Heart lipids after eight weeks of endurance treadmill training in adult male F344 rats

Six-month-old male Fischer 344 rats were trained on a treadmill for eight weeks at about 70% of maximal oxygen uptake, five days a week. Sessions lengthened progressively to 50 minutes. Sedentary controls of the same cohort were placed in a stationary treadmill lane for 15 minutes a day on the same schedule. Lipids in powdered heart tissue were measured by reversed-phase LC-MS in positive ion mode; acylcarnitines are the forms in which fatty acids enter mitochondria for oxidation.

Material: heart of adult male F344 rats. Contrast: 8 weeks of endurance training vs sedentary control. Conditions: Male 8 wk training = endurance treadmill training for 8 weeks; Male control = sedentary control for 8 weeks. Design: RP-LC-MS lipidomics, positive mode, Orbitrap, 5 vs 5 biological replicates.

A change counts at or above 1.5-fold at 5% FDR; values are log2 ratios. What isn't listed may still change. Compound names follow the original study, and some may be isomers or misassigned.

Of 374 compounds tested, 4 were higher and 44 lower in “Male 8 wk training” than in “Male control”.

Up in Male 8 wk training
* PS 38:3: +0.9, 5/5 agree
* PC 32:2: +0.7, 5/5 agree
* LPC 16:1: +0.6, 4/5 agree
* SM 44:1;O2: +0.6, 5/5 agree

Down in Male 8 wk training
* CAR 6:0: -1.3, 5/5 agree
* TG 55:4: -1.3, 5/5 agree
* CAR 4:0;OH: -1.1, 5/5 agree
* CAR 8:0: -1.0, 5/5 agree
* CAR 14:2;OH: -1.0, 5/5 agree
* TG 17:1_18:2_18:2: -1.0, 5/5 agree
* CAR 16:3: -1.0, 5/5 agree
* TG 18:2_18:2_22:4: -0.9, 5/5 agree
* TG 53:4: -0.9, 5/5 agree
* DG 18:2_20:4: -0.9, 5/5 agree
* CAR 10:0: -0.9, 5/5 agree
* TG 16:0_18:2_18:3: -0.8, 5/5 agree
* TG 16:1_16:1_18:2: -0.8, 5/5 agree
* TG 52:4: -0.8, 5/5 agree
* TG 56:4: -0.8, 5/5 agree
* TG 54:5: -0.7, 5/5 agree
* CE 22:6: -0.7, 5/5 agree
* TG 16:0_18:2_20:4: -0.7, 5/5 agree
* TG 16:0_16:0_16:1 or TG 14:0_16:0_18:1: -0.7, 5/5 agree
* TG 50:3: -0.7, 5/5 agree
* TG 51:3: -0.7, 5/5 agree
* TG 18:1_18:1_18:2: -0.7, 5/5 agree
* TG 18:1_18:1_18:1: -0.7, 5/5 agree
* TG 49:2: -0.7, 5/5 agree
* TG 16:0_18:1_22:4: -0.7, 5/5 agree
* TG 51:4: -0.7, 5/5 agree
* CAR 14:2: -0.7, 5/5 agree
* TG 16:0_18:1_18:2: -0.7, 5/5 agree
* TG 53:3: -0.7, 5/5 agree
* TG 56:6: -0.7, 5/5 agree
* TG 14:0_16:0_18:2 or TG 14:0_16:1_18:1: -0.7, 4/5 agree
* TG 16:0_16:1_18:1 or TG 14:0_18:1_18:1: -0.7, 5/5 agree
* TG 58:5: -0.7, 4/5 agree
* TG 51:2: -0.6, 5/5 agree
* CAR 14:1;O: -0.6, 5/5 agree
* TG 58:6: -0.6, 5/5 agree
* TG 54:6: -0.6, 5/5 agree
* TG 56:7: -0.6, 5/5 agree
* TG 58:9: -0.6, 5/5 agree
* TG 16:0_16:0_18:1: -0.6, 5/5 agree
* TG 16:0_16:0_16:0 or TG 14:0_16:0_18:0: -0.6, 5/5 agree
* TG 18:1_18:2_18:2: -0.6, 5/5 agree
* TG 18:2_18:2_20:4: -0.6, 5/5 agree
* CAR 10:0;O: -0.6, 5/5 agree

Many of the decreases are triacylglycerols of many chain compositions, together with short- and medium-chain acylcarnitines such as CAR 6:0, CAR 8:0, CAR 10:0 and CAR 4:0;OH. Heart triacylglycerol and acylcarnitine levels are sensitive to feeding state and time since the last exercise bout. Some triacylglycerol may come from epicardial fat included at dissection.